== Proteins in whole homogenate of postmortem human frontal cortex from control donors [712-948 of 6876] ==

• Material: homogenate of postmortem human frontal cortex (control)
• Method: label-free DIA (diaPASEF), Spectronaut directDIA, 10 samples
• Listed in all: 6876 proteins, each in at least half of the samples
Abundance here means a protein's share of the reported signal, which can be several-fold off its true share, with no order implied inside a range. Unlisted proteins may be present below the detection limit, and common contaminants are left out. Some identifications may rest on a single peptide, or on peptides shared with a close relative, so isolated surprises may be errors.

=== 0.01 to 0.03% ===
gene name	accession	protein name
A2M	P01023	Alpha-2-macroglobulin
ABI2	Q9NYB9	Abl interactor 2
ACAT2	Q9BWD1	Acetyl-CoA acetyltransferase, cytosolic
ACOT9	Q9Y305	Acyl-coenzyme A thioesterase 9, mitochondrial
ACYP1	P07311	Acylphosphatase-1
AGL	P35573	Glycogen debranching enzyme
AIFM1	O95831	Apoptosis-inducing factor 1, mitochondrial
AKR7L	Q8NHP1	Aflatoxin B1 aldehyde reductase member 4
ALDH1A1	P00352	Aldehyde dehydrogenase 1A1
AP1M1	Q9BXS5	AP-1 complex subunit mu-1
AP3B2	Q13367	AP-3 complex subunit beta-2
APEH	P13798	Acylamino-acid-releasing enzyme
APRT	P07741	Adenine phosphoribosyltransferase
AQP4	P55087	Aquaporin-4
ARL3	P36405	ADP-ribosylation factor-like protein 3
ARPC5L	Q9BPX5	Actin-related protein 2/3 complex subunit 5-like protein
ARPP19	P56211	cAMP-regulated phosphoprotein 19
ARRB1	P49407	Beta-arrestin-1
ASRGL1	Q7L266	Isoaspartyl peptidase/L-asparaginase
ASS1	P00966	Argininosuccinate synthase
ATIC	P31939	Bifunctional purine biosynthesis protein ATIC
ATP1B2	P14415	Sodium/potassium-transporting ATPase subunit beta-2
ATP2B1	P20020	Plasma membrane calcium-transporting ATPase 1
BAIAP2	Q9UQB8	BAR/IMD domain-containing adapter protein 2
BCAS1	O75363	Breast carcinoma-amplified sequence 1
BDH2	Q9BUT1	Dehydrogenase/reductase SDR family member 6
BDP1	A6H8Y1	Transcription factor TFIIIB component B'' homolog
BSG	P35613	Basigin
CAB39	Q9Y376	Calcium-binding protein 39
CAB39L	Q9H9S4	Calcium-binding protein 39-like
CADM2	Q8N3J6	Cell adhesion molecule 2
CADM3	Q8N126	Cell adhesion molecule 3
CADM4	Q8NFZ8	Cell adhesion molecule 4
CADPS	Q9ULU8	Calcium-dependent secretion activator 1
CALR	P27797	Calreticulin
CAMK2D	Q13557	Calcium/calmodulin-dependent protein kinase type II subunit delta
CAMKV	Q8NCB2	CaM kinase-like vesicle-associated protein
CAPG	P40121	Macrophage-capping protein
CARS1	P49589	Cysteine--tRNA ligase, cytoplasmic
CD59	P13987	CD59 glycoprotein
CDC37	Q16543	Hsp90 co-chaperone Cdc37
CHMP1B	Q7LBR1	Charged multivesicular body protein 1b
CMAS	Q8NFW8	N-acylneuraminate cytidylyltransferase
CMC1	Q7Z7K0	COX assembly mitochondrial protein homolog
CNTNAP2	Q9UHC6	Contactin-associated protein-like 2
COPS7A	Q9UBW8	COP9 signalosome complex subunit 7a
CORO1B	Q9BR76	Coronin-1B
CORO2B	Q9UQ03	Coronin-2B
COTL1	Q14019	Coactosin-like protein
CPNE3	O75131	Copine-3
CTSB	P07858	Cathepsin B
CUL3	Q13618	Cullin-3
CYTH2	Q99418	Cytohesin-2
DARS1	P14868	Aspartate--tRNA ligase, cytoplasmic
DBNL	Q9UJU6	Drebrin-like protein
DCTN1	Q14203	Dynactin subunit 1
DCTN2	Q13561	Dynactin subunit 2
DCTN4	Q9UJW0	Dynactin subunit 4
DDT	P30046	D-dopachrome decarboxylase
DLG1	Q12959	Disks large homolog 1
DLG2	Q15700	Disks large homolog 2
DNAJA1	P31689	DnaJ homolog subfamily A member 1
DNAJB4	Q9UDY4	DnaJ homolog subfamily B member 4
DNPEP	Q9ULA0	Aspartyl aminopeptidase
DPYS	Q14117	Dihydropyrimidinase
DUSP3	P51452	Dual specificity protein phosphatase 3
DUT	P33316	Deoxyuridine 5'-triphosphate nucleotidohydrolase, mitochondrial
DYNC1I1	O14576	Cytoplasmic dynein 1 intermediate chain 1
DYNC1LI2	O43237	Cytoplasmic dynein 1 light intermediate chain 2
DYNLL1	P63167	Dynein light chain 1, cytoplasmic
DYNLL2	Q96FJ2	Dynein light chain 2, cytoplasmic
ECHS1	P30084	Enoyl-CoA hydratase, mitochondrial
EDF1	O60869	Endothelial differentiation-related factor 1
EIF3C	Q99613	Eukaryotic translation initiation factor 3 subunit C
EIF5	P55010	Eukaryotic translation initiation factor 5
ELAVL1	Q15717	ELAV-like protein 1
ENSA	O43768	Alpha-endosulfine
EPDR1	Q9UM22	Mammalian ependymin-related protein 1
EPHX1	P07099	Epoxide hydrolase 1
ERBB2	P04626	Receptor tyrosine-protein kinase erbB-2
ERP29	P30040	Endoplasmic reticulum resident protein 29
EWSR1	Q01844	RNA-binding protein EWS
FABP7	O15540	Fatty acid-binding protein, brain
FAHD1	Q6P587	Oxaloacetate tautomerase FAHD1, mitochondrial
FASN	P49327	Fatty acid synthase
FAU	P62861	Ubiquitin-like FUBI-ribosomal protein eS30 fusion protein
FDPS	P14324	Farnesyl pyrophosphate synthase
FKBP3	Q00688	Peptidyl-prolyl cis-trans isomerase FKBP3
FN3KRP	Q9HA64	Ketosamine-3-kinase
FTH1	P02794	Ferritin heavy chain
FUS	P35637	RNA-binding protein FUS
G6PD	P11413	Glucose-6-phosphate 1-dehydrogenase
GANAB	Q14697	Neutral alpha-glucosidase AB
GARS1	P41250	Glycine--tRNA ligase
GMPR2	Q9P2T1	GMP reductase 2
GNG12	Q9UBI6	Guanine nucleotide-binding protein G(I)/G(S)/G(O) subunit gamma-12
GNG5	P63218	Guanine nucleotide-binding protein G(I)/G(S)/G(O) subunit gamma-5
GNG7	O60262	Guanine nucleotide-binding protein G(I)/G(S)/G(O) subunit gamma-7
GNPDA2	Q8TDQ7	Glucosamine-6-phosphate deaminase 2
GPX1	P07203	Glutathione peroxidase 1
GRB2	P62993	Growth factor receptor-bound protein 2
GYG1	P46976	Glycogenin-1
HDGFL3	Q9Y3E1	Hepatoma-derived growth factor-related protein 3
HGS	O14964	Hepatocyte growth factor-regulated tyrosine kinase substrate
HSP90AA4P	Q58FG1	Putative heat shock protein HSP 90-alpha A4
HSPA12A	O43301	Heat shock 70 kDa protein 12A
IGHV1-18	A0A0C4DH31	Immunoglobulin heavy variable 1-18
IGHV1-3	A0A0C4DH29	Immunoglobulin heavy variable 1-3
IST1	P53990	IST1 homolog
KIAA1755	Q5JYT7	Uncharacterized protein KIAA1755
KIF2A	O00139	Kinesin-like protein KIF2A
KPNB1	Q14974	Importin subunit beta-1
LANCL2	Q9NS86	LanC-like protein 2
LGI3	Q8N145	Leucine-rich repeat LGI family member 3
LRRC47	Q8N1G4	Leucine-rich repeat-containing protein 47
LSM4	Q9Y4Z0	U6 snRNA-associated Sm-like protein LSm4
LY6H	O94772	Lymphocyte antigen 6H
MACF1	Q9UPN3	Microtubule-actin cross-linking factor 1, isoforms 1/2/3/4/5
MAG	P20916	Myelin-associated glycoprotein
MAT2B	Q9NZL9	Methionine adenosyltransferase 2 subunit beta
MCTS1	Q9ULC4	Malignant T-cell-amplified sequence 1
MYEF2	Q9P2K5	Myelin expression factor 2
MYH1/MYH7/MYH8/…	P12882	Myosin-1
MYH11	P35749	Myosin-11
MYH9	P35579	Myosin-9
MYL12B/MYL12A	O14950	Myosin regulatory light chain 12B
MYO5A	Q9Y4I1	Unconventional myosin-Va
NACA	E9PAV3	Nascent polypeptide-associated complex subunit alpha, muscle-specific form
NAGK	Q9UJ70	N-acetyl-D-glucosamine kinase
NAP1L4	Q99733	Nucleosome assembly protein 1-like 4
NAPG	Q99747	Gamma-soluble NSF attachment protein
NCALD	P61601	Neurocalcin-delta
NDRG4	Q9ULP0	Protein NDRG4
NDUFA12	Q9UI09	NADH dehydrogenase [ubiquinone] 1 alpha subcomplex subunit 12
NDUFA7	O95182	NADH dehydrogenase [ubiquinone] 1 alpha subcomplex subunit 7
NEGR1	Q7Z3B1	Neuronal growth regulator 1
NFS1	Q9Y697	Cysteine desulfurase
NIT2	Q9NQR4	Omega-amidase NIT2
NONO	Q15233	Non-POU domain-containing octamer-binding protein
NPTN	Q9Y639	Neuroplastin
NPTX1	Q15818	Neuronal pentraxin-1
NUCKS1	Q9H1E3	Nuclear ubiquitous casein and cyclin-dependent kinase substrate 1
OTUB1	Q96FW1	Ubiquitin thioesterase OTUB1
PACS1	Q6VY07	Phosphofurin acidic cluster sorting protein 1
PADI2	Q9Y2J8	Protein-arginine deiminase type-2
PAFAH1B2	P68402	Platelet-activating factor acetylhydrolase IB subunit alpha2
PALS2	Q9NZW5	Protein PALS2
PCYT2	Q99447	Ethanolamine-phosphate cytidylyltransferase
PDCD6IP	Q8WUM4	Programmed cell death 6-interacting protein
PDHX	O00330	Pyruvate dehydrogenase protein X component, mitochondrial
PEA15	Q15121	Astrocytic phosphoprotein PEA-15
PGLS	O95336	6-phosphogluconolactonase
PGM2	Q96G03	Phosphopentomutase
PLCD1	P51178	1-phosphatidylinositol 4,5-bisphosphate phosphodiesterase delta-1
PLD3	Q8IV08	5'-3' exonuclease PLD3
PLS3	P13797	Plastin-3
PLXNA4	Q9HCM2	Plexin-A4
PPIF	P30405	Peptidyl-prolyl cis-trans isomerase F, mitochondrial
PPP1CA	P62136	Serine/threonine-protein phosphatase PP1-alpha catalytic subunit
PPP2R1B	P30154	Serine/threonine-protein phosphatase 2A 65 kDa regulatory subunit A beta isoform
PREP	P48147	Prolyl endopeptidase
PRKAR2B	P31323	cAMP-dependent protein kinase type II-beta regulatory subunit
PRTFDC1	Q9NRG1	Phosphoribosyltransferase domain-containing protein 1
PSD3	Q9NYI0	PH and SEC7 domain-containing protein 3
PSMB1	P20618	Proteasome subunit beta type-1
PSMB3	P49720	Proteasome subunit beta type-3
PSMB6	P28072	Proteasome subunit beta type-6
PSMD3	O43242	26S proteasome non-ATPase regulatory subunit 3
PTGR1	Q14914	Prostaglandin reductase 1
RAB10	P61026	Ras-related protein Rab-10
RAB18	Q9NP72	Ras-related protein Rab-18
RAB1A	P62820	Ras-related protein Rab-1A
RAB5B	P61020	Ras-related protein Rab-5B
RAB5C	P51148	Ras-related protein Rab-5C
RALA	P11233	Ras-related protein Ral-A
RBX1	P62877	E3 ubiquitin-protein ligase RBX1
REEP5	Q00765	Receptor expression-enhancing protein 5
RHOA	P61586	Transforming protein RhoA
RNH1	P13489	Ribonuclease inhibitor
ROCK2	O75116	Rho-associated protein kinase 2
RPL10A	P62906	Large ribosomal subunit protein uL1
RPL18A	Q02543	Large ribosomal subunit protein eL20
RPL23	P62829	Large ribosomal subunit protein uL14
RPL23A	P62750	Large ribosomal subunit protein uL23
RPL26	P61254	Large ribosomal subunit protein uL24
RPL27	P61353	Large ribosomal subunit protein eL27
RPL27A	P46776	Large ribosomal subunit protein uL15
RPL28	P46779	Large ribosomal subunit protein eL28
RPL29	P47914	Large ribosomal subunit protein eL29
RPL31	P62899	Large ribosomal subunit protein eL31
RPL36	Q9Y3U8	Large ribosomal subunit protein eL36
RPL5	P46777	Large ribosomal subunit protein uL18
RPS11	P62280	Small ribosomal subunit protein uS17
RPS14	P62263	Small ribosomal subunit protein uS11
RPS15A	P62244	Small ribosomal subunit protein uS8
RPS21	P63220	Small ribosomal subunit protein eS21
RPS3A	P61247	Small ribosomal subunit protein eS1
RPS5	P46782	Small ribosomal subunit protein uS7
RUFY3	Q7L099	Protein RUFY3
SBDS	Q9Y3A5	Ribosome maturation protein SBDS
SDHA	P31040	Succinate dehydrogenase [ubiquinone] flavoprotein subunit, mitochondrial
SEC14L2	O76054	SEC14-like protein 2
SERPINA1	P01009	Alpha-1-antitrypsin
SH3BGRL	O75368	Adapter SH3BGRL
SHFL	Q9NUL5	Shiftless antiviral inhibitor of ribosomal frameshifting protein
SIAL_T4455	SIAL_T4455	
SLC17A7	Q9P2U7	Vesicular glutamate transporter 1
SNAPIN	O95295	SNARE-associated protein Snapin
SNRPA	P09012	U1 small nuclear ribonucleoprotein A
SNRPB	P14678	Small nuclear ribonucleoprotein-associated proteins B and B'
SNX3	O60493	Sorting nexin-3
SOX10	P56693	Transcription factor SOX-10
SRSF6	Q13247	Serine/arginine-rich splicing factor 6
SRSF7	Q16629	Serine/arginine-rich splicing factor 7
SSB	P05455	Lupus La protein
SULT4A1	Q9BR01	Sulfotransferase 4A1
SUMO3	P55854	Small ubiquitin-related modifier 3
TBCA	O75347	Tubulin-specific chaperone A
TLN2	Q9Y4G6	Talin-2
TMEM214	Q6NUQ4	Transmembrane protein 214
TOLLIP	Q9H0E2	Toll-interacting protein
TPD52L2	O43399	Tumor protein D54
TUBB6	Q9BUF5	Tubulin beta-6 chain
UBE2L3	P68036	Ubiquitin-conjugating enzyme E2 L3
UBE2V2	Q15819	Ubiquitin-conjugating enzyme E2 variant 2
USP14	P54578	Ubiquitin carboxyl-terminal hydrolase 14
VAPA	Q9P0L0	Vesicle-associated membrane protein-associated protein A
VARS1	P26640	Valine--tRNA ligase
VBP1	P61758	Prefoldin subunit 3
VCL	P18206	Vinculin
VPS26B	Q4G0F5	Vacuolar protein sorting-associated protein 26B
VPS29	Q9UBQ0	Vacuolar protein sorting-associated protein 29
VPS52	Q8N1B4	Vacuolar protein sorting-associated protein 52 homolog
VTA1	Q9NP79	Vacuolar protein sorting-associated protein VTA1 homolog
WDR48	Q8TAF3	WD repeat-containing protein 48
XRCC5	P13010	X-ray repair cross-complementing protein 5
YARS1	P54577	Tyrosine--tRNA ligase, cytoplasmic